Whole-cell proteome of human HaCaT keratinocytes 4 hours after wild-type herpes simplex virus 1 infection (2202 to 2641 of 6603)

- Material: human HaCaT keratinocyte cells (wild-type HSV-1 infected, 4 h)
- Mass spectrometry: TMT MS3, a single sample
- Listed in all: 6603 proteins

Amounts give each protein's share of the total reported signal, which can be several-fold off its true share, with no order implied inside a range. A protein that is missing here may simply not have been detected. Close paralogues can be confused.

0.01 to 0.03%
- AP2-associated protein kinase 1 (AAK1)
- Angio-associated migratory cell protein (AAMP)
- Alanine--tRNA ligase, mitochondrial (AARS2)
- ATP-binding cassette sub-family C member 4 (ABCC4)
- Palmitoyl-protein thioesterase ABHD10, mitochondrial (ABHD10)
- Lysophosphatidylserine lipase ABHD12 (ABHD12)
- Acetyl-CoA acetyltransferase, cytosolic (ACAT2)
- Acyl-CoA-binding domain-containing protein 5 (ACBD5)
- Peroxisomal acyl-coenzyme A oxidase 1 (ACOX1)
- Actin-like protein 6A (ACTL6A)
- Aminoacylase-1 (ACY1)
- A-kinase anchor protein 11 (AKAP11)
- Aldehyde dehydrogenase X, mitochondrial (ALDH1B1)
- Aldehyde dehydrogenase, dimeric NADP-preferring (ALDH3A1)
- Alpha-1,3/1,6-mannosyltransferase ALG2 (ALG2)
- Ankyrin repeat and MYND domain-containing protein 2 (ANKMY2)
- tRNA endonuclease ANKZF1 (ANKZF1)
- Acidic leucine-rich nuclear phosphoprotein 32 family member E (ANP32E)
- Brefeldin A-inhibited guanine nucleotide-exchange protein 2 (ARFGEF2)
- Arfaptin-1 (ARFIP1)
- Rho GTPase-activating protein 12 (ARHGAP12)
- Rho GTPase-activating protein 23 (ARHGAP23)
- AT-rich interactive domain-containing protein 2 (ARID2)
- E3 ubiquitin-protein ligase ARIH1 (ARIH1)
- Protein ARK2N (ARK2N)
- Armadillo repeat-containing protein 6 (ARMC6)
- Actin-related protein 2/3 complex subunit 1A (ARPC1A)
- Actin-related protein 2/3 complex subunit 4 (ARPC4)
- Actin-related protein 2/3 complex subunit 5-like protein (ARPC5L)
- ATPase family AAA domain-containing protein 5 (ATAD5)
- Calcium-transporting ATPase type 2C member 1 (ATP2C1)
- ATP synthase F(0) complex subunit e, mitochondrial (ATP5ME)
- V-type proton ATPase 116 kDa subunit a 1 (ATP6V0A1)
- V-type proton ATPase subunit B, kidney isoform (ATP6V1B1)
- V-type proton ATPase subunit D (ATP6V1D)
- Ataxin-10 (ATXN10)
- Aurora kinase B (AURKB)
- B-cell receptor-associated protein 29 (BCAP29)
- B-cell lymphoma/leukemia 10 (BCL10)
- Breakpoint cluster region protein (BCR)
- RecQ-like DNA helicase BLM (BLM)
- Lys-63-specific deubiquitinase BRCC36 (BRCC3)
- BRO1 domain-containing protein BROX (BROX)
- Leydig cell tumor 10 kDa protein homolog (C19orf53)
- Core-binding factor subunit beta (CBFB)
- Coiled-coil domain-containing protein 186 (CCDC186)
- Coiled-coil domain-containing protein 93 (CCDC93)
- Cell division cycle-associated protein 2 (CDCA2)
- Cyclin-dependent kinase 5 (CDK5)
- CDK5 regulatory subunit-associated protein 3 (CDK5RAP3)
- Chromodomain Y-like protein (CDYL)
- Centromere-associated protein E (CENPE)
- Centrosomal protein 43 (CEP43)
- Ceramide transfer protein (CERT1)
- Cyclic GMP-AMP synthase (CGAS)
- Chromatin assembly factor 1 subunit A (CHAF1A)
- Chromodomain-helicase-DNA-binding protein 9 (CHD9)
- Cytoskeleton-associated protein 2 (CKAP2)
- Clathrin interactor 1 (CLINT1)
- Cap-specific mRNA (nucleoside-2'-O-)-methyltransferase 1 (CMTR1)
- Conserved oligomeric Golgi complex subunit 2 (COG2)
- COP9 signalosome complex subunit 5 (COPS5)
- Casein kinase II subunit alpha' (CSNK2A2)
- C-terminal-binding protein 2 (CTBP2)
- Protein CutA (CUTA)
- Lanosterol 14-alpha demethylase (CYP51A1)
- CYFIP-related Rac1 interactor B (CYRIB)
- Deoxycytidylate deaminase (DCTD)
- L-xylulose reductase (DCXR)
- DNA damage-binding protein 2 (DDB2)
- ATP-dependent RNA helicase DDX42 (DDX42)
- Probable ATP-dependent RNA helicase DDX60 (DDX60)
- 2,4-dienoyl-CoA reductase [(3E)-enoyl-CoA-producing], mitochondrial (DECR1)
- Microprocessor complex subunit DGCR8 (DGCR8)
- Diacylglycerol kinase eta (DGKH)
- Diacylglycerol kinase zeta (DGKZ)
- DnaJ homolog subfamily B member 4 (DNAJB4)
- DnaJ homolog subfamily C member 11 (DNAJC11)
- Mitochondrial import inner membrane translocase subunit TIM14 (DNAJC19)
- Dedicator of cytokinesis protein 1 (DOCK1)
- Protein DPCD (DPCD)
- Dihydropyrimidine dehydrogenase [NADP(+)] (DPYD)
- Cytoplasmic dynein 2 heavy chain 1 (DYNC2H1)
- Dynein light chain roadblock-type 1 (DYNLRB1)
- Protein ECT2 (ECT2)
- Histone-lysine N-methyltransferase EHMT1 (EHMT1)
- Translation initiation factor eIF2B subunit delta (EIF2B4)
- Eukaryotic translation initiation factor 4E type 2 (EIF4E2)
- RNA polymerase II elongation factor ELL (ELL)
- Engulfment and cell motility protein 3 (ELMO3)
- Elongator complex protein 3 (ELP3)
- Echinoderm microtubule-associated protein-like 3 (EML3)
- General transcription and DNA repair factor IIH helicase/translocase subunit XPB (ERCC3)
- DNA excision repair protein ERCC-5 (ERCC5)
- DNA excision repair protein ERCC-6 (ERCC6)
- Epithelial splicing regulatory protein 2 (ESRP2)
- Persulfide dioxygenase ETHE1, mitochondrial (ETHE1)
- Oxaloacetate tautomerase FAHD1, mitochondrial (FAHD1)
- Serine protease FAM111B (FAM111B)
- Constitutive coactivator of PPAR-gamma-like protein 2 (FAM120C)
- Protein FAM136A (FAM136A)
- Protein FAM98A (FAM98A)
- FAST kinase domain-containing protein 2, mitochondrial (FASTKD2)
- Ubiquitin-like FUBI-ribosomal protein eS30 fusion protein (FAU)
- F-box/LRR-repeat protein 18 (FBXL18)
- F-box only protein 22 (FBXO22)
- Farnesyl pyrophosphate synthase (FDPS)
- Formin-binding protein 4 (FNBP4)
- UAP56-interacting factor (FYTTD1)
- UDP-glucose 4-epimerase (GALE)
- mRNA export factor GLE1 (GLE1)
- Cytokine-like nuclear factor N-PAC (GLYR1)
- Glia maturation factor beta (GMFB)
- Dihydroxyacetone phosphate acyltransferase (GNPAT)
- Golgin subfamily A member 1 (GOLGA1)
- Glycerol-3-phosphate dehydrogenase 1-like protein (GPD1L)
- Growth factor receptor-bound protein 2 (GRB2)
- G-rich sequence factor 1 (GRSF1)
- Hydroxyacylglutathione hydrolase, mitochondrial (HAGH)
- Probable E3 ubiquitin-protein ligase HERC1 (HERC1)
- Huntingtin-interacting protein 1 (HIP1)
- Heterogeneous nuclear ribonucleoprotein L-like (HNRNPLL)
- Very-long-chain 3-oxoacyl-CoA reductase (HSD17B12)
- Isopentenyl-diphosphate Delta-isomerase 1 (IDI1)
- Interleukin-1 receptor antagonist protein (IL1RN)
- Inosine-5'-monophosphate dehydrogenase 1 (IMPDH1)
- Phosphatidylinositol 3,4,5-trisphosphate 5-phosphatase 2 (INPPL1)
- Integrator complex subunit 14 (INTS14)
- IST1 homolog (IST1)
- Inositol 1,4,5-trisphosphate-gated calcium channel ITPR2 (ITPR2)
- Protein ITPRID2 (ITPRID2)
- Intersectin-2 (ITSN2)
- E3 ubiquitin-protein ligase KCMF1 (KCMF1)
- Lysine-specific demethylase 3A (KDM3A)
- 3-ketodihydrosphingosine reductase (KDSR)
- Kinesin-like protein KIF2C (KIF2C)
- Importin subunit alpha-3 (KPNA4)
- Protein KRI1 homolog (KRI1)
- KRR1 small subunit processome component homolog (KRR1)
- Ragulator complex protein LAMTOR5 (LAMTOR5)
- Low-density lipoprotein receptor (LDLR)
- LIM domain-containing protein 1 (LIMD1)
- Lipoma-preferred partner (LPP)
- Prolow-density lipoprotein receptor-related protein 1 (LRP1)
- Alpha-2-macroglobulin receptor-associated protein (LRPAP1)
- Leucine-rich repeat-containing protein 57 (LRRC57)
- Leucine-rich repeat flightless-interacting protein 2 (LRRFIP2)
- Leucine-rich repeat and WD repeat-containing protein 1 (LRWD1)
- Large subunit GTPase 1 homolog (LSG1)
- Metastasis-associated in colon cancer protein 1 (MACC1)
- Core histone macro-H2A.2 (MACROH2A2)
- Mitogen-activated protein kinase kinase kinase 20 (MAP3K20)
- Mitogen-activated protein kinase 3 (MAPK3)
- Methionine adenosyltransferase 2 subunit beta (MAT2B)
- Nucleotidyltransferase MB21D2 (MB21D2)
- Protein MCM10 homolog (MCM10)
- Germinal-center associated nuclear protein (MCM3AP)
- Methionine aminopeptidase 1 (METAP1)
- Mitofusin-1 (MFN1)
- Mis18-binding protein 1 (MIS18BP1)
- Adenylyltransferase and sulfurtransferase MOCS3 (MOCS3)
- Mannosyl-oligosaccharide glucosidase (MOGS)
- ATPase MORC2 (MORC2)
- Mortality factor 4-like protein 2 (MORF4L2)
- 3-mercaptopyruvate sulfurtransferase (MPST)
- Large ribosomal subunit protein uL24m (MRPL24)
- Large ribosomal subunit protein mL40 (MRPL40)
- Large ribosomal subunit protein mL45 (MRPL45)
- Large ribosomal subunit protein uL29m (MRPL47)
- Large ribosomal subunit protein mL62 (MRPL58)
- Small ribosomal subunit protein mS23 (MRPS23)
- Small ribosomal subunit protein mS31 (MRPS31)
- Myocardin-related transcription factor B (MRTFB)
- Microtubule cross-linking factor 2 (MTCL2)
- Bifunctional methylenetetrahydrofolate dehydrogenase/cyclohydrolase, mitochondrial (MTHFD2)
- Phosphatidylinositol-3,5-bisphosphate 3-phosphatase MTMR6 (MTMR6)
- Myeloid differentiation primary response protein MyD88 (MYD88)
- Condensin-2 complex subunit G2 (NCAPG2)
- Nuclear cap-binding protein subunit 2 (NCBP2)
- SH2/SH3 adapter protein NCK1 (NCK1)
- Nuclear receptor coactivator 5 (NCOA5)
- Nuclear receptor coactivator 7 (NCOA7)
- Nuclear receptor corepressor 2 (NCOR2)
- Nucleoporin NDC1 (NDC1)
- NADH dehydrogenase [ubiquinone] 1 subunit C2 (NDUFC2)
- Protein NEDD1 (NEDD1)
- Negative elongation factor E (NELFE)
- Nuclear factor NF-kappa-B p100 subunit (NFKB2)
- Neurolysin, mitochondrial (NLN)
- Nucleolar protein 10 (NOL10)
- Nucleolar protein 6 (NOL6)
- Protein NPAT (NPAT)
- NPC intracellular cholesterol transporter 1 (NPC1)
- Ribosome biogenesis protein NSA2 homolog (NSA2)
- Histone-lysine N-methyltransferase NSD2 (NSD2)
- Nucleobindin-2 (NUCB2)
- Cleavage and polyadenylation specificity factor subunit 5 (NUDT21)
- Nucleoporin p58/p45 (NUP58)
- Nuclear pore complex protein Nup85 (NUP85)
- Nucleoredoxin (NXN)
- Obscurin-like protein 1 (OBSL1)
- Centriole and centriolar satellite protein OFD1 (OFD1)
- Opioid growth factor receptor (OGFR)
- Oxysterol-binding protein-related protein 11 (OSBPL11)
- Oxidation resistance protein 1 (OXR1)
- Prolyl 4-hydroxylase subunit alpha-2 (P4HA2)
- Paralemmin-1 (PALM)
- PALM2-AKAP2 fusion protein (PALM2AKAP2)
- Protein PALS1 (PALS1)
- Partitioning defective 3 homolog (PARD3)
- Protein mono-ADP-ribosyltransferase PARP14 (PARP14)
- Protein mono-ADP-ribosyltransferase PARP9 (PARP9)
- PRKC apoptosis WT1 regulator protein (PAWR)
- Protein PAXX (PAXX)
- Protocadherin-1 (PCDH1)
- Myomegalin (PDE4DIP)
- PDZ and LIM domain protein 2 (PDLIM2)
- 3-phosphoinositide-dependent protein kinase 1 (PDPK1)
- Pyridoxal-dependent decarboxylase domain-containing protein 1 (PDXDC1)
- Pyridoxal kinase (PDXK)
- Peroxisomal ATPase PEX1 (PEX1)
- Peroxisomal membrane protein PEX14 (PEX14)
- Serine/threonine-protein phosphatase PGAM5, mitochondrial (PGAM5)
- Phosphorylase b kinase regulatory subunit beta (PHKB)
- Phosphoinositide 3-kinase regulatory subunit 4 (PIK3R4)
- Pirin (PIR)
- Pleckstrin homology domain-containing family G member 3 (PLEKHG3)
- Multifunctional procollagen lysine hydroxylase and glycosyltransferase LH3 (PLOD3)
- Pleiotropic regulator 1 (PLRG1)
- Protein PML (PML)
- Protein POF1B (POF1B)
- GDP-fucose protein O-fucosyltransferase 1 (POFUT1)
- Pogo transposable element with ZNF domain (POGZ)
- NADPH--cytochrome P450 reductase (POR)
- Suppressor of SWI4 1 homolog (PPAN)
- Phosphopantothenate--cysteine ligase (PPCS)
- Peptidyl-prolyl cis-trans isomerase H (PPIH)
- Serine/threonine-protein phosphatase PP1-gamma catalytic subunit (PPP1CC)
- Protein regulator of cytokinesis 1 (PRC1)
- 5'-AMP-activated protein kinase catalytic subunit alpha-1 (PRKAA1)
- Mitochondrial ribonuclease P catalytic subunit (PRORP)
- Pre-mRNA-splicing factor 38B (PRPF38B)
- Ribose-phosphate pyrophosphokinase 1 (PRPS1)
- Protein PRRC1 (PRRC1)
- Prosaposin (PSAP)
- Prostaglandin E synthase 2 (PTGES2)
- Receptor-type tyrosine-protein phosphatase kappa (PTPRK)
- Transcriptional activator protein Pur-alpha (PURA)
- Transcriptional regulator protein Pur-beta (PURB)
- Uncharacterized protein FLJ45252 (Q6ZSR9)
- Glutamine and serine-rich protein 1 (QSER1)
- Ras-related protein Rab-6A (RAB6A)
- Rab9 effector protein with kelch motifs (RABEPK)
- E3 ubiquitin-protein ligase RAD18 (RAD18)
- Ras-related protein Ral-A (RALA)
- RNA-binding protein 6 (RBM6)
- RNA-binding protein 7 (RBM7)
- Reticulocalbin-1 (RCN1)
- Ras and Rab interactor 1 (RIN1)
- E3 ubiquitin-protein ligase RNF114 (RNF114)
- Ribosome production factor 1 (RPF1)
- Large ribosomal subunit protein eL36 (RPL36)
- RNA 3'-terminal phosphate cyclase (RTCA)
- Retinoic acid receptor RXR-beta (RXRB)
- Small COPII coat GTPase SAR1A (SAR1A)
- SR-related and CTD-associated factor 8 (SCAF8)
- Protein SEC13 homolog (SEC13)
- Splicing factor 3A subunit 2 (SF3A2)
- Splicing factor 3B subunit 4 (SF3B4)
- Sideroflexin-3 (SFXN3)
- SH3 domain-binding glutamic acid-rich-like protein 3 (SH3BGRL3)
- Endophilin-B1 (SH3GLB1)
- E3 ubiquitin-protein ligase SH3RF1 (SH3RF1)
- Serine hydroxymethyltransferase, cytosolic (SHMT1)
- Superkiller complex protein 8 (SKIC8)
- Long-chain fatty acid transport protein 4 (SLC27A4)
- Sarcolemmal membrane-associated protein (SLMAP)
- Ribosome biogenesis protein SLX9 homolog (SLX9)
- SWI/SNF-related matrix-associated actin-dependent regulator of chromatin subfamily D member 1 (SMARCD1)
- Beta-2-syntrophin (SNTB2)
- Sorting nexin-12 (SNX12)
- Transcription factor Sp1 (SP1)
- Nuclear autoantigen Sp-100 (SP100)
- SRSF protein kinase 1 (SRPK1)
- Serine/arginine-rich splicing factor 11 (SRSF11)
- Serine/arginine-rich splicing factor 3 (SRSF3)
- Serine/arginine-rich splicing factor 5 (SRSF5)
- Protein phosphatase Slingshot homolog 3 (SSH3)
- Signal transducer and activator of transcription 3 (STAT3)
- Spermatid perinuclear RNA-binding protein (STRBP)
- E3 ubiquitin-protein ligase CHIP (STUB1)
- Succinate--CoA ligase [ADP/GDP-forming] subunit alpha, mitochondrial (SUCLG1)
- SURP and G-patch domain-containing protein 1 (SUGP1)
- Surfeit locus protein 1 (SURF1)
- Protein TANC1 (TANC1)
- Threonine--tRNA ligase, mitochondrial (TARS2)
- TBC1 domain family member 23 (TBC1D23)
- Tubulin-folding cofactor B (TBCB)
- F-box-like/WD repeat-containing protein TBL1X (TBL1X)
- Testis-expressed protein 10 (TEX10)
- THUMP domain-containing protein 1 (THUMPD1)
- tRNA (guanine(6)-N(2))-methyltransferase THUMP3 (THUMPD3)
- Transmembrane 9 superfamily member 4 (TM9SF4)
- TATA element modulatory factor (TMF1)
- Trinucleotide repeat-containing gene 6B protein (TNRC6B)
- Tensin-4 (TNS4)
- Mitochondrial import receptor subunit TOM22 homolog (TOMM22)
- DNA topoisomerase 2-binding protein 1 (TOPBP1)
- TRAF-type zinc finger domain-containing protein 1 (TRAFD1)
- Trafficking protein particle complex subunit 8 (TRAPPC8)
- E3 ubiquitin-protein ligase TRIM32 (TRIM32)
- Multifunctional methyltransferase subunit TRM112-like protein (TRMT112)
- Gamma-taxilin (TXLNG)
- Thioredoxin reductase 2, mitochondrial (TXNRD2)
- Ubiquitin-conjugating enzyme E2 C (UBE2C)
- Ubiquitin-conjugating enzyme E2 variant 2 (UBE2V2)
- Ubiquitin-protein ligase E3C (UBE3C)
- Ubiquitin conjugation factor E4 A (UBE4A)
- Regulator of nonsense transcripts 3B (UPF3B)
- Up-regulator of cell proliferation (URGCP)
- Ubiquitin carboxyl-terminal hydrolase 36 (USP36)
- Probable U3 small nucleolar RNA-associated protein 11 (UTP11)
- U3 small nucleolar RNA-associated protein 15 homolog (UTP15)
- Deubiquitinating protein VCPIP1 (VCPIP1)
- Vacuolar protein sorting-associated protein 11 homolog (VPS11)
- Vacuolar protein sorting-associated protein 33A (VPS33A)
- Vacuolar protein sorting-associated protein 4A (VPS4A)
- WASH complex subunit 5 (WASHC5)
- Actin nucleation-promoting factor WASL (WASL)
- WD repeat-containing protein 18 (WDR18)
- WD repeat-containing protein 47 (WDR47)
- WD repeat-containing protein 74 (WDR74)
- Pre-mRNA-splicing regulator WTAP (WTAP)
- DNA repair protein XRCC1 (XRCC1)
- Threonylcarbamoyl-AMP synthase (YRDC)
- Palmitoyltransferase ZDHHC5 (ZDHHC5)
- Zinc finger protein 280D (ZNF280D)
- Zinc finger protein 318 (ZNF318)

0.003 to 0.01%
- Alanyl-tRNA editing protein Aarsd1 (AARSD1)
- Abl interactor 2 (ABI2)
- 3-ketoacyl-CoA thiolase, peroxisomal (ACAA1)
- Arf-GAP with coiled-coil, ANK repeat and PH domain-containing protein 2 (ACAP2)
- RAC-alpha serine/threonine-protein kinase (AKT1)
- Anaphase-promoting complex subunit 7 (ANAPC7)
- AP-1 complex subunit mu-2 (AP1M2)
- Methylthioribulose-1-phosphate dehydratase (APIP)
- Autophagy-related protein 2 homolog B (ATG2B)
- ATPase inhibitor, mitochondrial (ATP5IF1)
- Lipid droplet-regulating VLDL assembly factor AUP1 (AUP1)
- BPTF-associated chromatin complex component 1 (BACC1)
- Golgi-resident adenosine 3',5'-bisphosphate 3'-phosphatase (BPNT2)
- BRCA1-associated protein (BRAP)
- Bromodomain-containing protein 2 (BRD2)
- Protein BRICK1 (BRK1)
- Calcium-binding and coiled-coil domain-containing protein 1 (CALCOCO1)
- Centrosomal protein of 152 kDa (CEP152)
- Serine/threonine-protein kinase Chk1 (CHEK1)
- Chitinase domain-containing protein 1 (CHID1)
- Protein cholesin (CHLSN)
- CDGSH iron-sulfur domain-containing protein 1 (CISD1)
- Coatomer subunit zeta-1 (COPZ1)
- Casein kinase I isoform epsilon (CSNK1E)
- Cytoplasmic tRNA 2-thiolation protein 2 (CTU2)
- DDB1- and CUL4-associated factor 13 (DCAF13)
- ATP-dependent RNA helicase DDX19A (DDX19A)
- DnaJ homolog subfamily C member 9 (DNAJC9)
- Delta(3,5)-Delta(2,4)-dienoyl-CoA isomerase, mitochondrial (ECH1)
- Peroxisomal bifunctional enzyme (EHHADH)
- Elongin-A (ELOA)
- BRCA2-interacting transcriptional repressor EMSY (EMSY)
- Electron transfer flavoprotein-ubiquinone oxidoreductase, mitochondrial (ETFDH)
- FAS-associated factor 2 (FAF2)
- Fermitin family homolog 2 (FERMT2)
- H/ACA ribonucleoprotein complex subunit 1 (GAR1)
- Glycine cleavage system H protein, mitochondrial (GCSH)
- Ribosome-releasing factor 2, mitochondrial (GFM2)
- GDP-L-fucose synthase (GFUS)
- DNA replication complex GINS protein SLD5 (GINS4)
- Glutathione peroxidase 2 (GPX2)
- GTP-binding protein 1 (GTPBP1)
- Glycogen [starch] synthase, muscle (GYS1)
- Probable E3 ubiquitin-protein ligase HERC4 (HERC4)
- Beta-hexosaminidase subunit beta (HEXB)
- BLOC-2 complex member HPS3 (HPS3)
- Heat shock 70 kDa protein 4L (HSPA4L)
- Integrator complex subunit 1 (INTS1)
- Integrator complex subunit 9 (INTS9)
- Probable JmjC domain-containing histone demethylation protein 2C (JMJD1C)
- Kynurenine--oxoglutarate transaminase 3 (KYAT3)
- Leucine--tRNA ligase, mitochondrial (LARS2)
- RNA polymerase-associated protein LEO1 (LEO1)
- Vesicular integral-membrane protein VIP36 (LMAN2)
- Mitogen-activated protein kinase kinase kinase 4 (MAP3K4)
- Muscleblind-like protein 1 (MBNL1)
- Membrane-bound acylglycerophosphatidylinositol O-acyltransferase MBOAT7 (MBOAT7)
- E3 ubiquitin-protein ligase MIB1 (MIB1)
- rRNA methyltransferase 3, mitochondrial (MRM3)
- Large ribosomal subunit protein mL50 (MRPL50)
- Small ribosomal subunit protein uS11m (MRPS11)
- Ribosome-recycling factor, mitochondrial (MRRF)
- Myeloid-derived growth factor (MYDGF)
- Adaptin ear-binding coat-associated protein 2 (NECAP2)
- Cysteine desulfurase (NFS1)
- Notchless protein homolog 1 (NLE1)
- Ribosome biogenesis protein NOP53 (NOP53)
- Nuclear speckle splicing regulatory protein 1 (NSRP1)
- Origin recognition complex subunit 2 (ORC2)
- Serine/threonine-protein kinase PAK 1 (PAK1)
- PEST proteolytic signal-containing nuclear protein (PCNP)
- Prefoldin subunit 6 (PFDN6)
- Phosphatidylinositol 5-phosphate 4-kinase type-2 gamma (PIP4K2C)
- Patatin-like phospholipase domain-containing protein 6 (PNPLA6)
- Serine/threonine-protein phosphatase 2A 55 kDa regulatory subunit B alpha isoform (PPP2R2A)
- Serine/threonine-protein phosphatase 4 regulatory subunit 2 (PPP4R2)
- Serine/threonine-protein phosphatase 6 catalytic subunit (PPP6C)
- Serine/threonine-protein phosphatase 2A activator (PTPA)
- Pyrroline-5-carboxylate reductase 2 (PYCR2)
- RNA-binding protein 33 (RBM33)
- Retinol dehydrogenase 11 (RDH11)
- Rho-related GTP-binding protein RhoG (RHOG)
- Ribosome production factor 2 homolog (RPF2)
- Ribosomal protein S6 kinase alpha-3 (RPS6KA3)
- Ras-related GTP-binding protein C (RRAGC)
- Sideroflexin-1 (SFXN1)
- Pre-mRNA-splicing factor SLU7 (SLU7)
- SWI/SNF-related matrix-associated actin-dependent regulator of chromatin subfamily E member 1 (SMARCE1)
- Small nuclear ribonucleoprotein E (SNRPE)
- Sorting nexin-2 (SNX2)
- Protein Spindly (SPDL1)
- Dolichyl-diphosphooligosaccharide--protein glycosyltransferase subunit STT3B (STT3B)
- Transducin beta-like protein 2 (TBL2)
- Transmembrane protein 43 (TMEM43)
- Transcription intermediary factor 1-alpha (TRIM24)
- NEDD8-activating enzyme E1 catalytic subunit (UBA3)
- Vacuolar protein sorting-associated protein 52 homolog (VPS52)
- pre-mRNA 3' end processing protein WDR33 (WDR33)
- WD repeat-containing protein 89 (WDR89)
- ATPase WRNIP1 (WRNIP1)
- Zinc finger protein 592 (ZNF592)
- Zinc finger protein 609 (ZNF609)